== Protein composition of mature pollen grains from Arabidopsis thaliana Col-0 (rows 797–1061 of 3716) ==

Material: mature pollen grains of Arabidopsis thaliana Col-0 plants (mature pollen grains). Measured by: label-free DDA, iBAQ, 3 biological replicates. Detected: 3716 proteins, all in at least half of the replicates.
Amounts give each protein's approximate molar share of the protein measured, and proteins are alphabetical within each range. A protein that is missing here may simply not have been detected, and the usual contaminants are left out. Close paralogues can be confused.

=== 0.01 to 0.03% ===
* AAE3 (Oxalate--CoA ligase)
* ABCE2 (ABC transporter E family member 2)
* ABCF3 (ABC transporter F family member 3)
* ACBP4 (Acyl-CoA-binding domain-containing protein 4)
* ACLA-1 (ATP-citrate synthase alpha chain protein 1)
* ACLB-1 (ATP-citrate synthase beta chain protein 1)
* ADF3 (Actin-depolymerizing factor 3)
* AE7 (Protein AE7)
* AHA1 (ATPase 1, plasma membrane-type)
* AHA3 (ATPase 3, plasma membrane-type)
* AHL8 (AT-hook motif nuclear-localized protein 8)
* AL3 (PHD finger protein ALFIN-LIKE 3)
* AL7 (PHD finger protein ALFIN-LIKE 7)
* ALDH12A1 (Delta-1-pyrroline-5-carboxylate dehydrogenase 12A1, mitochondrial)
* ALS (Acetolactate synthase, chloroplastic)
* AMT1-4 (Ammonium transporter 1 member 4)
* APM1 (Aminopeptidase M1)
* ASK13 (SKP1-like protein 13)
* ASN3 (Asparagine synthetase [glutamine-hydrolyzing] 3)
* At1g06260 (Cysteine proteinases superfamily protein)
* At1g07360/At2g29580 (Zinc finger CCCH domain-containing protein 4)
* At1g13730 (At1g13730)
* At1g16350 (Inosine-5'-monophosphate dehydrogenase 2)
* At1g23280 (Protein MAK16 homolog)
* At1g26550 (Peptidyl-prolyl cis-trans isomerase)
* At1g26850 (Probable methyltransferase PMT2)
* At1g29350 (RNA polymerase II degradation factor-like protein (DUF1296))
* At1g30350 (Probable pectate lyase 4)
* At1g49740 (F14J22.5 protein)
* At1g50920 (Nucleolar GTP-binding protein 1)
* At1g65030 (At1g65030)
* At1g65140 (Ubiquitin carboxyl-terminal hydrolase family protein)
* At1g67680 (Signal recognition particle subunit SRP72)
* At1g71840 (Transducin family protein / WD-40 repeat family protein)
* At1g72550 (Phenylalanine--tRNA ligase beta subunit, cytoplasmic)
* At1g77480 (Aspartic proteinase Asp1)
* At1g79010 (NADH dehydrogenase [ubiquinone] iron-sulfur protein 8-A, mitochondrial)
* At2g17170 (Serine/threonine-protein kinase BSK)
* At2g18330 (AAA-type ATPase family protein)
* At2g33000 (Ubiquitin-associated (UBA)/TS-N domain-containing protein-like protein)
* At2g34970 (Translation initiation factor eIF2B subunit epsilon)
* At2g35790 (Expressed protein)
* At2g37230 (Large ribosomal subunit protein mL102 (rPPR5))
* At2g37990 (Ribosome biogenesis regulatory protein homolog)
* At2g39795 (Uncharacterized protein At2g39795, mitochondrial)
* At2g42710 (Large ribosomal subunit protein uL1c)
* At2g43770 (At2g43770)
* At2g45640 (Histone deacetylase complex subunit SAP18)
* At3g02760 (Histidine--tRNA ligase, cytoplasmic)
* At3g03060 (P-loop containing nucleoside triphosphate hydrolases superfamily protein)
* At3g07300 (Translation initiation factor eIF2B subunit beta)
* At3g07680 (Transmembrane emp24 domain-containing protein p24beta2)
* At3g09890 (Ankyrin repeat family protein)
* At3g13150 (Pentatricopeptide repeat-containing protein At3g13150)
* At3g13860 (Chaperonin CPN60-like 2, mitochondrial)
* At3g15280 (AT3g15280/K7L4_8)
* At3g21140 (Pyridoxamine 5'-phosphate oxidase family protein)
* At3g22845 (Transmembrane emp24 domain-containing protein p24beta3)
* At3g22850 (Aluminum induced protein with YGL and LRDR motifs)
* At3g25150 (Nuclear transport factor 2 (NTF2) family protein with RNA binding (RRM-RBD-RNP motifs) domain-containing protein)
* At3g53970 (Probable proteasome inhibitor)
* At3g55605 (At3g55605)
* At3g55780 (glucan endo-1,3-beta-D-glucosidase)
* At3g62310/At2g47250 (Probable pre-mRNA-splicing factor ATP-dependent RNA helicase DEAH2)
* At4g10440 (Probable methyltransferase PMT17)
* At4g21110 (AT4g21110/F7J7_50)
* At4g23620 (Ribosomal protein L25/Gln-tRNA synthetase, anti-codon-binding domain-containing protein)
* At4g25180 (At4g25180)
* At4g26870 (Aspartate--tRNA ligase 1, cytoplasmic)
* At4g28440 (Uncharacterized protein At4g28440)
* At4g31340 (AT4G31340 protein)
* At4g33940 (ARM repeat superfamily protein)
* At4g36680 (Small ribosomal subunit protein mL103 (rPPR7))
* At5g11560 (ER membrane protein complex subunit 1)
* At5g12410 (At5g12410)
* At5g23575 (AT5g08500/MAH20_6)
* At5g28840 (GDP-mannose 3,5-epimerase)
* At5g37400 (DUF577 domain-containing protein)
* At5g37470 (DUF577 domain-containing protein)
* At5g44320 (Eukaryotic translation initiation factor 3 subunit D)
* At5g44710 (Small ribosomal subunit protein mS33)
* At5g49530 (SIN-like family protein)
* At5g51830 (Probable fructokinase-7)
* At5g61940 (Ubiquitin carboxyl-terminal hydrolase-related protein)
* ATDOB16 (KIB1-4 beta-propeller domain-containing protein)
* ATJ2 (Chaperone protein dnaJ 2)
* atpF (ATP synthase subunit b, chloroplastic)
* CAC3 (Acetyl-coenzyme A carboxylase carboxyl transferase subunit alpha, chloroplastic)
* CARA (Carbamoyl phosphate synthase small chain, chloroplastic)
* CAT2 (Catalase-2)
* CBR2 (NADH-cytochrome b5 reductase-like protein)
* CFBP1 (Fructose-1,6-bisphosphatase 1, chloroplastic)
* CID4 (Polyadenylate-binding protein-interacting protein 4)
* CID9 (Polyadenylate-binding protein-interacting protein 9)
* CKA4 (Casein kinase II subunit alpha-4, chloroplastic)
* CLPC2 (Chaperone protein ClpC2, chloroplastic)
* CML27 (Probable calcium-binding protein CML27)
* COQ9 (Ubiquinone biosynthesis protein)
* CP29A (29 kDa ribonucleoprotein, chloroplastic)
* CPK11 (Calcium-dependent protein kinase 11)
* CPN60A1 (Chaperonin 60 subunit alpha 1, chloroplastic)
* CSP3 (Cold shock domain-containing protein 3)
* CUL2 (Cullin-2)
* CUL3A (Cullin-3A)
* CURT1D (Protein CURVATURE THYLAKOID 1D, chloroplastic)
* CYOP (Probable cytosolic oligopeptidase A)
* DAPB2 (4-hydroxy-tetrahydrodipicolinate reductase 2, chloroplastic)
* DCP5 (Protein decapping 5)
* DDI1 (Protein DNA-DAMAGE INDUCIBLE 1)
* DEGP7 (Protease Do-like 7)
* DHDPS2/DHDPS1 (4-hydroxy-tetrahydrodipicolinate synthase 2, chloroplastic)
* DHS1 (Phospho-2-dehydro-3-deoxyheptonate aldolase 1, chloroplastic)
* DRP1B (Phragmoplastin DRP1B)
* DRP2A (Dynamin-2A)
* DSS1(V) (Protein DSS1 HOMOLOG ON CHROMOSOME V)
* EIF(ISO)4G1 (Eukaryotic translation initiation factor isoform 4G-1)
* EIF2A (Eukaryotic translation initiation factor 2 subunit alpha)
* EIF4G (Eukaryotic translation initiation factor 4G)
* EMB1144 (Chorismate synthase, chloroplastic)
* F21O3.16 (Bifunctional inhibitor/lipid-transfer protein/seed storage 2S albumin superfamily protein)
* F24I3.80 (At3g57000)
* F24M12.50 (At3g51010)
* F28J7.7 (Large ribosomal subunit protein mL54)
* F6I1.13 (Small ribosomal subunit protein mS29)
* F6I1.17 (7-dehydrocholesterol reductase-like protein)
* FAX3 (Protein FATTY ACID EXPORT 3, chloroplastic)
* FBA3 (Fructose-bisphosphate aldolase 3, chloroplastic)
* FBA6 (Fructose-bisphosphate aldolase 6, cytosolic)
* FLK (Flowering locus K homology domain)
* FTRC (Ferredoxin-thioredoxin reductase catalytic chain, chloroplastic)
* FTSH5/FTSH1 (ATP-dependent zinc metalloprotease FTSH 5, chloroplastic)
* GAD5 (Glutamate decarboxylase 5)
* GAMMACA1 (Gamma carbonic anhydrase 1, mitochondrial)
* GAPA2 (Glyceraldehyde-3-phosphate dehydrogenase GAPA2, chloroplastic)
* GCD1 (Small ribosomal subunit protein mS75)
* GEP (Probable glutamyl endopeptidase, chloroplastic)
* GIP1L (GBF-interacting protein 1-like)
* GLDH (L-galactono-1,4-lactone dehydrogenase, mitochondrial)
* GLDP1 (Glycine dehydrogenase (decarboxylating) 1, mitochondrial)
* GLN1-1 (Glutamine synthetase cytosolic isozyme 1-1)
* GLP8 (Germin-like protein subfamily 2 member 3)
* GLT1 (Glutamate synthase 1 [NADH], chloroplastic)
* GLX1 (Lactoylglutathione lyase GLX1)
* GPX6 (Probable phospholipid hydroperoxide glutathione peroxidase 6, mitochondrial)
* GRF12 (14-3-3-like protein GF14 iota)
* GRP23 (Pentatricopeptide repeat-containing protein At1g10270)
* GRXC2 (Glutaredoxin-C2)
* GRXS17 (Monothiol glutaredoxin-S17)
* GYRBM (DNA gyrase subunit B, mitochondrial)
* HISN4 (Imidazole glycerol phosphate synthase hisHF, chloroplastic)
* HLB1 (Protein HLB1)
* HLP1 (RNA-binding (RRM/RBD/RNP motifs) family protein)
* HMA4 (Putative cadmium/zinc-transporting ATPase HMA4)
* HSP70-16 (Heat shock 70 kDa protein 16)
* HSP70-7 (Heat shock 70 kDa protein 7, chloroplastic)
* HSP90-4 (Heat shock protein 90-4)
* HTD1 (Protein HEAT STRESS TOLERANT DWD 1)
* HXK1 (Hexokinase-1)
* IBR5 (Protein-tyrosine-phosphatase IBR5)
* IDH5 (Isocitrate dehydrogenase [NAD] catalytic subunit 5, mitochondrial)
* IPMS2 (2-isopropylmalate synthase 2, chloroplastic)
* LACS4 (Long chain acyl-CoA synthetase 4)
* LACS8 (Long chain acyl-CoA synthetase 8)
* LKHA4 (Leucine aminopeptidase)
* LON1 (Lon protease homolog 1, mitochondrial)
* MAEA (Protein MAEA homolog)
* MAH20.10 (Ribosomal RNA small subunit methyltransferase J)
* MAP1B (Methionine aminopeptidase 1B, chloroplastic)
* MAP2B (Methionine aminopeptidase 2B)
* MDAR1 (Monodehydroascorbate reductase 1, peroxisomal)
* MEFG1 (Elongation factor G-1, mitochondrial)
* Mge1 (GrpE protein homolog 1, mitochondrial)
* MGN6.21 (ABA-inducible protein-like)
* MIRO2 (Mitochondrial Rho GTPase 2)
* MOP10.6 (Outer membrane OMP85 family protein)
* MORF9 (Multiple organellar RNA editing factor 9, chloroplastic)
* MPA24.10 (2-oxoglutarate dehydrogenase, mitochondrial)
* MSBP2 (Membrane steroid-binding protein 2)
* MVD1 (Diphosphomevalonate decarboxylase MVD1, peroxisomal)
* NAD7 (NADH dehydrogenase [ubiquinone] iron-sulfur protein 2)
* NDK1 (Nucleoside diphosphate kinase 1)
* NFD5 (Small ribosomal subunit protein mS77 (rPPR2))
* NIFS1 (Cysteine desulfurase, mitochondrial)
* NIFU5 (NifU-like protein 5, mitochondrial)
* NOT10 (AT5g35440/MOK9_2)
* NTF2 (Nuclear transport factor 2)
* NUCL1 (Nucleolin 1)
* OM47 (AT3g27930/K24A2_2)
* OSB4 (Protein OSB4, chloroplastic)
* OST1A (Dolichyl-diphosphooligosaccharide--protein glycosyltransferase subunit 1A)
* OTU5 (OVARIAN TUMOR DOMAIN-containing deubiquitinating enzyme 5)
* OVA9 (Glutamine--tRNA ligase, cytoplasmic)
* PAB7 (Polyadenylate-binding protein 7)
* PAP21 (Purple acid phosphatase 21)
* PBG1 (Proteasome subunit beta type-4)
* PCMP-H66 (Pentatricopeptide repeat-containing protein At2g15690, mitochondrial)
* PDH-E1 ALPHA (Pyruvate dehydrogenase E1 component subunit alpha-3, chloroplastic)
* PER12 (Peroxidase 12)
* PES (Pescadillo homolog)
* petB (Cytochrome b6)
* PFD4 (Prefoldin subunit 4)
* PHD4 (PHD finger-containing protein 4)
* PHT1-6 (Probable inorganic phosphate transporter 1-6)
* PKP2 (Plastidial pyruvate kinase 2)
* PME48 (Probable pectinesterase 48)
* PP2AA2 (Serine/threonine-protein phosphatase 2A 65 kDa regulatory subunit A beta isoform)
* PPC2 (Phosphoenolpyruvate carboxylase 2)
* PREP1 (Presequence protease 1, chloroplastic/mitochondrial)
* PRP19A (Pre-mRNA-processing factor 19 homolog 1)
* PSL5 (Probable glucan 1,3-alpha-glucosidase)
* PURA (Adenylosuccinate synthetase, chloroplastic)
* PXG7 (Probable peroxygenase 7)
* PXM16 (Insulin-degrading enzyme-like 1, peroxisomal)
* PYRE-F (Uridine 5'-monophosphate synthase)
* QQT2 (GPN-loop GTPase QQT2)
* RACK1C (Small ribosomal subunit protein RACK1x)
* RANBP1B (Ran-binding protein 1 homolog b)
* RANGAP2 (RAN GTPase-activating protein 2)
* RBP47A (Polyadenylate-binding protein RBP47A)
* RBP47B (Polyadenylate-binding protein RBP47B)
* RDP1 (Ribosome assembly factor mrt4)
* RER4 (Protein RETICULATA-RELATED 4, chloroplastic)
* RGP5 (Probable UDP-arabinopyranose mutase 5)
* RH20 (DEAD-box ATP-dependent RNA helicase 20)
* RH37 (DEAD-box ATP-dependent RNA helicase 37)
* RHM2 (Trifunctional UDP-glucose 4,6-dehydratase/UDP-4-keto-6-deoxy-D-glucose 3,5-epimerase/UDP-4-keto-L-rhamnose-reductase RHM2)
* RPL13AD (Large ribosomal subunit protein uL13w)
* RPL18AC (Large ribosomal subunit protein eL20x)
* RPL31C (Large ribosomal subunit protein eL31x)
* RPL7D (Large ribosomal subunit protein uL30w)
* RPN12A (26S proteasome non-ATPase regulatory subunit 8 homolog A)
* RPN6 (26S proteasome non-ATPase regulatory subunit 11 homolog)
* RPP1C (Large ribosomal subunit protein P1y)
* RPS13 (Small ribosomal subunit protein uS13m)
* RPS3A (Small ribosomal subunit protein uS3z)
* RS2Z32 (Serine/arginine-rich splicing factor RS2Z32)
* RTNLB5 (Reticulon-like protein B5)
* RTNLB6 (Reticulon-like protein B6)
* SDP6 (Glycerol-3-phosphate dehydrogenase SDP6, mitochondrial)
* SEC24A (Protein transport protein SEC24 A)
* SHM1 (Serine hydroxymethyltransferase 1, mitochondrial)
* SHM3 (Serine hydroxymethyltransferase 3, chloroplastic)
* SPDSYN2 (Spermidine synthase 2)
* SPS2 (Probable sucrose-phosphate synthase 2)
* SS1 (Starch synthase 1, chloroplastic/amyloplastic)
* STT3A (Dolichyl-diphosphooligosaccharide--protein glycosyltransferase subunit STT3A)
* SYP112 (Syntaxin-112)
* T10K17.170 (Emsy N Terminus (ENT) domain-containing protein)
* T16O11.15 (At3g08910)
* T1B9.10 (At3g07230)
* T20N10_10 (Ribosomal protein L1p/L10e family)
* T2E22.25 (Polynucleotidyl transferase, ribonuclease H-like superfamily protein)
* T32M21_200 (AT5g04600/T32M21_200)
* TIF4A-3 (Eukaryotic initiation factor 4A-3)
* TIM50 (Mitochondrial import inner membrane translocase subunit TIM50)
* TIM9 (Mitochondrial import inner membrane translocase subunit TIM9)
* TUBB1 (Tubulin beta-1 chain)
* TYW1 (S-adenosyl-L-methionine-dependent tRNA 4-demethylwyosine synthase)
* UBA2C (UBP1-associated protein 2C)
* UXS1 (UDP-glucuronic acid decarboxylase 1)
* VAMP721/VAMP722 (Vesicle-associated membrane protein 721)
* VDAC4 (Mitochondrial outer membrane protein porin 4)
* VSP1 (Vegetative storage protein 1)
* WPP2 (WPP domain-containing protein 2)
* XTH3 (Xyloglucan endotransglucosylase/hydrolase protein 3)